PE P-40:4

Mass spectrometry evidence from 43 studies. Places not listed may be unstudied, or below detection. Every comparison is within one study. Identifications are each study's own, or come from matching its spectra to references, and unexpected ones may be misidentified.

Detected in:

- blood plasma (Homo sapiens)	10 studies
- blood serum (Homo sapiens)	4 studies
- retina (Mus musculus)	3 studies
- sciatic nerve (Mus musculus)	3 studies
- subcutaneous adipose tissue (Homo sapiens)	2 studies
- Huh-7 Lok cells (Homo sapiens)	2 studies
- kidney (Mus musculus)	2 studies
- blood plasma (Mus musculus)	2 studies
- liver (Mus musculus)	2 studies
- eggs (Aedes albopictus)	1 study
- MDA-MB-468 cells (Homo sapiens)	1 study
- visceral adipose tissue (Homo sapiens)	1 study
- SKOV3IP1 cells (Homo sapiens)	1 study
- Huh7 cells (Homo sapiens)	1 study
- GSC 8-11 cells (Homo sapiens)	1 study
- pancreatic cyst fluid (Homo sapiens)	1 study
- skeletal muscle (Homo sapiens)	1 study
- muscle (Homo sapiens)	1 study
- liver (Homo sapiens)	1 study
- BT-549 cells (Homo sapiens)	1 study
- prostate (Homo sapiens)	1 study
- 22Rv1 cells (Homo sapiens)	1 study
- umbilical cord blood plasma (Homo sapiens)	1 study
- cord blood plasma (Homo sapiens)	1 study
- frontal cortex (Homo sapiens)	1 study
- dorsal root ganglion (Mus musculus)	1 study
- skeletal muscle (Mus musculus)	1 study
- entorhinal cortex (Mus musculus)	1 study
- primary visual cortex (Mus musculus)	1 study
- cortical neurons (Mus musculus)	1 study
- cerebral cortex (Mus musculus)	1 study
- feces (Mus musculus)	1 study
- blood plasma (Rattus norvegicus)	1 study
- supraspinatus muscle (Rattus norvegicus)	1 study
- distal colon (Rattus norvegicus)	1 study
- colon (Rattus norvegicus)	1 study
- intestinal neoplasm (Rattus norvegicus)	1 study
- cultured cells (Trypanosoma brucei brucei)	1 study

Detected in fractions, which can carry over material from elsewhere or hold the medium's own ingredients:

- frontal cortex, extracellular vesicles (Homo sapiens)	1 study
- gastrocnemius muscle, mitochondria (Rattus norvegicus)	1 study

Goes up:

- high-fat diet vs control diet, at 16 weeks [blood plasma of male C57BL/6 mice]: 1.5-fold (n=10)
- secondary progressive MS vs benign MS [serum of patients with multiple sclerosis]: 1.9-fold (n=13)

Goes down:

- cirrhosis vs normal liver histology [blood plasma from adult patients undergoing surgery]: 1.6-fold (n=20)
- fish oil vs control [colon of rats]: 2.6-fold (n=3)
- fish oil vs no fish oil, both with AOM [colon of rats]: 2.2-fold (n=3)
- fish oil vs no fish oil, without tumor [distal colon of rats]: 1.9-fold (n=3)
- fish oil vs no fish oil, with tumor [distal colon of rats]: 2-fold (n=3)